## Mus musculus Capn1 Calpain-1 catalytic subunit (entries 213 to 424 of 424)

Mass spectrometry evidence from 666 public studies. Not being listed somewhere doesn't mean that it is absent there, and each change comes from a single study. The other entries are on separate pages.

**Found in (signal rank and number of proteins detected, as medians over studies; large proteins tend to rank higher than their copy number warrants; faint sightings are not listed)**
* MPC3 cells  #1100 of 2500 (1 study)
* spinal cord  #1300 of 3400 (4 studies, 1200 to 2100)
* Hepa 1-6 cells  #2000 of 7800 (1 study)
* aortic root  #1100 of 2400 (1 study)
* aortic arch  #960 of 1700 (1 study)
* dentate gyrus  #1500 of 3800 (2 studies, 890 to 2000)
* thalamus  #2200 of 8800 (1 study)
* colon crypt stem cells  #960 of 1600 (1 study)
* hepatoma cells  #2200 of 8600 (1 study)
* ovary  #2000 of 6900 (2 studies, 840 to 3200)
* colon enterocytes  #940 of 1500 (1 study)
* lung tumor-derived cells  #1000 of 1800 (1 study)
* hematopoietic progenitor cells  #2000 of 6600 (1 study)
* mIMCD-3 cells  #1800 of 5100 (2 studies, 1400 to 2200)
* heart  #1600 of 4000 (28 studies, middle half 1200 to 1900)
* liver  #1900 of 5200 (72 studies, middle half 1400 to 2300)
* 1-cell embryo  #1300 of 2500 (1 study)
* nucleus pulposus  #1700 of 4300 (1 study)
* muscle satellite cells  #1400 of 2700 (1 study)
* 2-cell embryo  #1200 of 1800 (2 studies, 970 to 1300)
* glomerulus  #1800 of 4200 (5 studies, 900 to 2500)
* cerebral cortex  #2200 of 6600 (7 studies, 1800 to 3700)
* cerebellum  #2100 of 6000 (6 studies, 1700 to 3000)
* kidney cortex  #1200 of 1800 (1 study)
* superior mesenteric artery  #1400 of 2400 (1 study)
* TtT/GF cells  #1200 of 2000 (1 study)
* heart infarct border zone  #1500 of 2900 (1 study)
* immortalized bone marrow-derived macrophages  #2000 of 5100 (3 studies, 1900 to 2300)
* oocytes and preimplantation embryos  #1400 of 2600 (1 study)
* B16-F10 cells  #2400 of 7400 (1 study)
* prefrontal cortex  #2100 of 5600 (4 studies, 1700 to 2600)
* cancer-associated fibroblasts  #2100 of 5500 (1 study)
* cerebrospinal fluid  #1500 of 2800 (1 study)
* Hoxb8-FL cells  #1500 of 2600 (1 study)
* embryonic stem cells  #2100 of 5300 (19 studies, middle half 1700 to 2600)
* primary myoblasts  #2100 of 5000 (2 studies, 1700 to 2400)
* MEF cells  #2100 of 5100 (1 study)
* KP-1 cells  #1800 of 3600 (1 study)
* posterior presomitic mesoderm  #2500 of 7400 (1 study)
* anterior presomitic mesoderm  #2600 of 7500 (1 study)
* BMA3.1A7 cells  #2200 of 5500 (1 study)
* Y1 cells  #1800 of 3400 (1 study)
* brain  #2300 of 6000 (28 studies, middle half 1800 to 2700)
* ventral tegmental area  #1800 of 3200 (1 study)
* kidney tubules  #2500 of 6100 (2 studies, 2400 to 2500)
* CLU177 cells  #2000 of 4100 (1 study)
* Hoxb8 progenitor cells  #2200 of 4800 (1 study)
* J774A.1 cells  #2500 of 5900 (1 study)
* bone marrow pro/pre-B cells  #2100 of 4200 (1 study)
* kidney medullary cells  #2100 of 4200 (1 study)
* granulosa cells  #1900 of 3200 (1 study)
* BV-2 cells  #2800 of 7100 (2 studies, 1900 to 3700)
* astrocytes  #2700 of 6800 (2 studies, 1400 to 4000)
* corpus callosum  #2400 of 5100 (2 studies, 2300 to 2400)
* brain endothelial cells  #2300 of 4300 (5 studies, 1800 to 2600)
* cortex  #2800 of 6700 (1 study)
* hippocampus  #2500 of 5000 (25 studies, middle half 2100 to 2900)
* somites  #3000 of 7500 (1 study)
* embryo head  #3000 of 7400 (1 study)
* GT1-7 cells  #2200 of 3700 (1 study)
* lens  #2000 of 3100 (2 studies, 2000 to 2100)
* hippocampal CA pyramidal cell layer  #2300 of 3800 (1 study)
* microglia  #2800 of 5600 (8 studies, middle half 2100 to 3300)
* pancreatic cancer organoids  #2700 of 5100 (1 study)
* spermatogonia  #3200 of 7300 (1 study)
* CGR8 cells  #2900 of 6000 (1 study)
* hippocampal neurons  #3400 of 7300 (2 studies, 2300 to 4400)
* cortico-hippocampal neurons  #2500 of 4000 (1 study)
* hypothalamus  #3300 of 6300 (5 studies, 2200 to 4900)
* testis  #3700 of 7800 (4 studies, 2400 to 4800)
* nucleus accumbens  #3100 of 5400 (1 study)
* gastruloids  #3000 of 5000 (1 study)
* IMG microglial cells  #3800 of 7700 (2 studies, 3400 to 4100)
* striatum  #3400 of 6100 (6 studies, 1700 to 4500)
* pancreatic epithelial cells  #3300 of 5400 (1 study)
* retina  #4000 of 7500 (2 studies, 3100 to 4800)
* RAW264.7 cells  #3400 of 5300 (3 studies, 2000 to 3600)
* neural retina  #3500 of 5300 (1 study)
* cardiac outflow tract  #3900 of 6200 (1 study)
* Neuro-2a cells  #4400 of 7200 (2 studies, 3900 to 4800)
* MIN6 cells  #4700 of 8300 (1 study)

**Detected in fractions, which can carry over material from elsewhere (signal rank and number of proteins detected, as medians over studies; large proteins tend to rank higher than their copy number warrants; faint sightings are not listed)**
* gastrocnemius muscle, soluble fraction  #150 of 4300 (1 study)
* brain endothelial cells, extracellular vesicles  #220 of 4900 (1 study)
* bone marrow neutrophils, neutrophil extracellular traps  #230 of 4600 (1 study)
* bone marrow neutrophils, neutrophil extracellular traps (Mus musculus with SFTS virus)  #300 of 4200 (1 study)
* blood serum, depleted of abundant proteins  #250 of 1700 (2 studies, 180 to 310)
* bone marrow, cytoplasm  #560 of 7300 (1 study)
* primary myoblasts, cytoplasm  #420 of 3800 (1 study)
* blood plasma, extracellular vesicles  #270 of 1500 (1 study)
* skeletal muscle, soluble fraction  #440 of 3100 (1 study)
* heart left ventricle, soluble fraction  #510 of 3800 (1 study)
* bone marrow-derived dendritic cells, phagosomes  #400 of 2300 (1 study)
* skeletal muscle, cytosol  #340 of 1500 (1 study)
* urinary bladder, integral membranes  #380 of 1800 (1 study)
* lung, nuclear extract  #890 of 7400 (1 study)
* gonadal white adipocytes, culture medium  #860 of 6900 (1 study)
* lung, soluble fraction  #470 of 1900 (1 study)
* intestinal organoids, mitochondria  #590 of 2700 (1 study)
* MH-S cells, extracellular vesicles  #750 of 4300 (1 study)
* dermal microvascular endothelial cells, extracellular vesicles  #700 of 3300 (1 study)
* RAW264.7 cells, phagosomes  #640 of 2800 (1 study)
* induced regulatory T cells, cell surface  #600 of 2400 (1 study)
* T-cell blasts, T-cell immunological synaptosomes  #720 of 3300 (1 study)
* C2C12 cells, cytoplasm  #1100 of 6900 (1 study)
* E0771 LM2 cells, plasma membrane  #770 of 3300 (1 study)
* heart, membranes  #930 of 4900 (1 study)
* hippocampus, cytosol  #1300 of 7800 (1 study)
* brain and spinal cord, myelin  #960 of 4400 (1 study)
* T-cell blasts, exosomes  #900 of 3500 (1 study)
* hippocampus, synaptosomes  #1400 of 8100 (1 study)
* cerebral cortex, cytosol  #1500 of 8200 (1 study)
* lung, extracellular vesicles  #1100 of 3600 (1 study)
* small intestinal epithelial cells, cytosol  #1300 of 4900 (1 study)
* mesothelial cells, cytosol  #1200 of 4200 (1 study)
* liver, cytoplasm  #1500 of 6600 (1 study)
* brain microvessels, microvascular fragments  #1800 of 9100 (1 study)
* C2C12 cells, nucleus  #1500 of 5800 (1 study)
* cerebral cortex, synaptosomes  #1800 of 8100 (1 study)
* bone marrow, membranes  #1900 of 8500 (1 study)
* cerebral cortex, synaptoneurosomes  #2000 of 8600 (1 study)

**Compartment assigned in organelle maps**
* cytoplasm  liver

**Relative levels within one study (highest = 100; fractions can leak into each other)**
* glomerular endothelial cells 100, podocytes 85, mesangial cells 36
* spleen 100, lung 67, thymus 44, kidney 3
* cultured microglia 100, BV-2 cells 56, microglia 11
* skeletal muscle 100, bone marrow 73, lung 68, large intestine 64, down to liver 17
* paw skin 100, sciatic nerve 86, dorsal root ganglion 56, dorsal spinal cord 25
* cerebellum 100, tectum 82, hippocampus 78, septum 65, down to olfactory bulb 50
* fractions of 4T1 cells: 2800 g pellet 100, large extracellular vesicles 73, blebbisomes 31, small extracellular vesicles 24, down to motile vesicles 15

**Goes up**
* HFpEF model (high-fat diet plus angiotensin II, vehicle) vs sham control on chow [blood plasma of aged female C57BL/6J mice]: 2x (n=6)
* 4 weeks vs 1 week of age [brain of C57BL/6J mice]: 1.7x (n=9)
* C. rodentium-attached vs non-attached cells, wild-type infection at 6 dpi [EpCAM+ colonic epithelial cells sorted from distal colon of C57BL/6 mice]: 1.5x (n=3)
* day 3 vs day 0 of reprogramming, wild-type [mouse embryonic fibroblasts and early iPSC colonies during reprogramming with Yamanaka factors]: 1.8x (n=3)
* day 4 neutrophils vs day 0 progenitors, control cells [neutrophils differentiated from mouse Hoxb8 cells for 4 days vs mouse Hoxb8 cell-derived progenitors, before differentiation]: 6.3x (n=3)
* 4-OHT-induced Cdk8 deletion (Cdk8/19 knockout) vs ethanol vehicle [small intestinal organoids from VillinCreER T2 Cdk8 flox/flox Cdk19 knockout mice]: 1.5x (n=3)
* unilateral ureteral obstruction vs sham operation [kidney of adult mice]: 5x (n=5)
* postnatal day 1 vs embryonic day 15.5, wild type [whole lenses of postnatal day 1 C57BL/6J mice vs whole lenses of embryonic day 15.5 C57BL/6J mice]: 1.3x (n=3)
* postnatal day 30 vs postnatal day 1, wild type [whole lenses of postnatal day 30 C57BL/6J mice vs whole lenses of postnatal day 1 C57BL/6J mice]: 1.7x (n=3)
* hepatocyte Tsc1 knockout with RagA GTP vs wild type [livers of adult female mice after 24 h fasting]: 1.3x (n=4)
* hepatocyte-specific Atg7 knockout vs control [cytoplasmic fraction of livers from 3-month-old C57BL/6 mice]: 2.5x
* hepatocyte Atg7 knockout with p62 S351A vs control [cytoplasmic fraction of livers from 3-month-old C57BL/6 mice]: 2.5x
* day 21 vs day 7 of osteogenic differentiation [matrix vesicles isolated from extracellular matrix of MC3T3-E1 mouse osteoblast cultures]: 1.6x (n=3)
* APP NL-G-F knock-in vs wild type, 12 months old [CD11b-positive microglia isolated from cerebrum of mice]: 2.1x (n=3)
* monocytic MDSC vs TAM [purified monocytic myeloid-derived suppressor cells differentiated ex vivo from bone marrow of C57BL/6 mice vs ex vivo differentiated bone marrow-derived myeloid cells of C57BL/6 mice cultured in B16F0-MCSF conditioned medium]: 4.2x (n=3)
* 24 h 2D culture of primary hepatocytes vs whole liver [primary hepatocytes isolated from liver of adult male C57BL/6NTac mice and 2D-cultured vs liver of adult male C57BL/6NTac mice]: 1.9x (n=8)
* zygotene vs leptotene spermatocytes [sorted male germ cells from mouse testis]: 2.5x (n=3)
* human aromatase overexpression (AROM+) vs wild type [testis of 11-month-old male mice]: 4x (n=3)
* Mov10l1 conditional knockout vs littermate control [testes of adult mice]: 3.1x (n=5)

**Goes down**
* activated vs naive [primary B cells from mouse lymph nodes]: 2x (n=3)
* LPS and IL-4 (24 h) vs naive [CD19+ B cells sorted from lymph nodes of adult C57BL/6 mice]: 1.6x (n=3)
* TLR9 ligand added vs none, in wild-type B cells stimulated with anti-IgM and anti-CD40 [splenic CD23+ B cells from mice, purified and stimulated in vitro]: 1.4x (n=4)
* TLR9 ligand added vs none, in Rock1 knockout B cells stimulated with anti-IgM and anti-CD40 [splenic CD23+ B cells from mice, purified and stimulated in vitro]: 1.4x (n=4)
* anti-CD40 + IL-4 (40 h) vs naive [B cells purified from lymph nodes of adult C57BL/6 mice]: 1.9x (n=3)
* anti-IgM (40 h) vs naive [B cells purified from lymph nodes of adult C57BL/6 mice]: 1.7x (n=3)
* anti-IgM + anti-CD40 (40 h) vs naive [B cells purified from lymph nodes of adult C57BL/6 mice]: 2.3x (n=3)
* anti-IgM + anti-CD40 + IL-4 (40 h) vs naive [B cells purified from lymph nodes of adult C57BL/6 mice]: 2.5x (n=3)
* anti-IgM + IL-4 (40 h) vs naive [B cells purified from lymph nodes of adult C57BL/6 mice]: 2.2x (n=3)
* sorafenib vs DMSO [C2C12 mouse myotubes]: 1.6x (n=3)
* CD3/CD28 activation for 24 h vs non-stimulated, empty vector [primary CD4+ T cells from mice transduced with an empty vector]: 1.5x (n=4)
* CD3/CD28 activation for 48 h vs non-stimulated, empty vector [primary CD4+ T cells from mice transduced with an empty vector]: 2x (n=4)
* CD3/CD28 stimulation for 48 h vs not stimulated, Foxk1 knockout [CD8+ T cells from wild-type mice]: 3.8x (n=4)
* DSS colitis day 10 vs healthy [decellularized extracellular matrix of colon from mice]: 1.7x (n=5)
* wild-type C. rodentium-attached cells (6 dpi) vs uninfected [EpCAM+ colonic epithelial cells sorted from distal colon of C57BL/6 mice]: 1.4x (n=3)
* CRM12 C. rodentium-attached cells (6 dpi) vs uninfected [EpCAM+ colonic epithelial cells sorted from distal colon of C57BL/6 mice]: 1.6x (n=3)
* ZNG1 mutant vs wild type, both with Beng50 [cultured mouse cells with mutant ZNG1 vs cultured mouse cells with wild-type ZNG1]: 1.7x (n=4)
* CYLD-deficient vs wild-type, day 3 of reprogramming [mouse embryonic fibroblasts and early iPSC colonies during reprogramming with Yamanaka factors]: 1.7x (n=3)
* CYLD-deficient vs wild-type, day 4 of reprogramming [mouse embryonic fibroblasts and early iPSC colonies during reprogramming with Yamanaka factors]: 2.7x (n=3)
* 24 h of epiblast-like cell induction vs untreated [mouse embryonic stem cells (E14TG2a) differentiated towards epiblast-like cells]: 1.9x (n=4)
* 48 h of epiblast-like cell induction vs untreated [mouse embryonic stem cells (E14TG2a) differentiated towards epiblast-like cells]: 8x (n=4)
* 72 h of epiblast-like cell induction vs untreated [mouse embryonic stem cells (E14TG2a) differentiated towards epiblast-like cells]: 6.2x (n=4)
* serum/LIF steady state vs 2iL ground state [mouse E14Tg2a embryonic stem cells]: 3.3x (n=3)
* epiblast-like stem cells (72 h) vs 2iL ground state [mouse E14Tg2a embryonic stem cells]: 3.5x (n=3)
* 2iL to serum/LIF for 1 day vs 2iL [mouse E14Tg2a embryonic stem cells]: 2.5x (n=3)
* 2iL to serum/LIF for 3 days vs 2iL [mouse E14Tg2a embryonic stem cells]: 5.1x (n=3); this study has 3 more such comparisons
* epiblast-like cells (48 h differentiation) vs naive embryonic stem cells, both wild type [epiblast-like cells differentiated for 48 h from mouse J1 embryonic stem cells vs naive mouse J1 embryonic stem cells cultured in 2i/LIF]: 3.1x (n=3)
* COX10 knockout vs wild type [gastrocnemius muscle of adult male mice]: 2x (n=3)
* 48 h vs 0 h [mouse embryonic stem cell-derived gastruloids]: 1.7x (n=3)
* 72 h vs 0 h [mouse embryonic stem cell-derived gastruloids]: 1.9x (n=3)
* 96 h vs 0 h [mouse embryonic stem cell-derived gastruloids]: 1.6x (n=3)
* 120 h vs 0 h [mouse embryonic stem cell-derived gastruloids]: 1.9x (n=3)
* Bud23 knockout (Mck-Cre) vs Cre-negative littermate control [hearts of 26-day-old Bud23 fl/fl mice]: 1.7x (n=3)
* cardiac-specific Cox10 knockout vs wild type [heart of young mice]: 1.3x (n=5)
* wild-type Citrobacter rodentium infection vs uninfected [intestinal epithelial cells isolated from the colon of mice]: 1.4x (n=2)
* p62 T352A knock-in vs p62 wild type, both with hepatocyte Atg7 knockout [cytoplasmic fraction of livers from 3-month-old C57BL/6 mice]: 1.7x
* osmotic stress (sucrose 450 mosm/L, 24 h) vs control medium, both mock transfected [mouse embryonic fibroblast (MEF) cells]: 1.6x (n=5)
* 24 h activation with anti-CD3/CD28 vs resting, young mice [naive CD4+ T cells purified from spleens of mice]: 2.1x (n=3)
* early pachytene vs zygotene spermatocytes [sorted male germ cells from mouse testis]: 2.1x (n=3)
* activated (CD11a-positive) vs control (CD11a-negative) CD4+ T cells, in P2rx7 knockout mice [flow-sorted splenic CD4+ T cells from Plasmodium chabaudi-infected mice at day 6 of infection]: 1.6x (n=3)
* corneal abrasion (18 h) vs basal, in Pax6+/+ mice [tears of adult female mice]: 1.8x (n=5)
* corneal abrasion (18 h) vs basal, in Pax6+/- mutant mice [tears of adult female mice]: 1.6x (n=5)
* corneal abrasion (18 h) vs basal, in Pax6+/- mutant mice [tears of adult male mice]: 1.6x (n=5)

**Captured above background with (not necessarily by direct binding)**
* doxycycline-induced V2 complementation vs no doxycycline [BiCAP GFP-trap pull-downs of FAM134B1-Venus fragment complexes from C2C12 myotubes]: 2.1x (n=4)
* FAM134B1/FAM134B2 complex pull-down vs uninduced control [BiCAP GFP-trap pull-downs of FAM134B1-Venus fragment complexes from C2C12 myotubes]: 2.8x (n=4)
* PSD95 turboID vs cytosolic turboID [streptavidin pull-downs of biotinylated proteins from mouse cortical neurons]: 2.1x (n=2)

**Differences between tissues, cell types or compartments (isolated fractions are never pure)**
* MoVes vs large EVs [extracellular vesicles from mouse 4T1 breast cancer cells]: 5.4x lower (n=3)
* cerebellum vs frontal cortex [Mus musculus]: 1.5x higher (n=8)
* cTECs vs mTECs [Mus musculus]: 1.6x higher (n=3)
* dorsal spinal cord vs dorsal root ganglia [Mus musculus]: 2.2x lower (n=6)
* BFP-positive vs reporter-negative cells [FACS-sorted cells from mouse embryonic stem cell-derived gastruloids]: quantified only in BFP-positive (n=3)
* hippocampus vs cerebral cortex [Mus musculus]: 1.7x higher (n=16)
* villi vs crypts, both pair-fed [Mus musculus]: 1.6x higher (n=7)
* kidney vs brain [Mus musculus]: 1.4x higher (n=2)
* kidney vs brain [Mus musculus]: 1.5x higher (n=2)
* abscess vs cortex, 4 days post infection [Mus musculus]: 4.5x higher (n=3)
* left atrium vs left ventricle [heart tissue of mice]: 2x higher (n=3)
* liver vs brain [Mus musculus]: 1.5x higher (n=2)
* liver vs brain [Mus musculus]: 1.4x higher (n=2)
* lung vs kidney [Mus musculus]: 15x higher (n=3)
* lung vs liver, ZT7 [Mus musculus nuclear extract]: 3.1x higher (n=3)
* mesangial cells vs endothelial cells [Mus musculus]: 2.6x lower (n=5)
* sorted mast cells vs total peritoneal exudate cells [Mus musculus]: 1.9x higher (n=6)
* epithelial cell-enriched fraction vs whole jejunum tissue [Mus musculus]: 1.5x lower (n=9)
* exosomes vs parental cell lysate [Mus musculus T-cell blasts]: 1.8x lower (n=3)